Title: PS 22:6_22:4

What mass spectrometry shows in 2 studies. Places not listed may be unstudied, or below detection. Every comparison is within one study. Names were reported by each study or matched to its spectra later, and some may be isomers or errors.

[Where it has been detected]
- cerebrum (Mus musculus) [1 study]
- CD8+ T cells (Mus musculus) [1 study]

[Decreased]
- activated splenic CD8+ T cells from mice, cultured 24 h with anti-CD3, anti-CD28 and IL-2; Pgd knockout vs Pgd flox/flox control: 2.8x (n=3)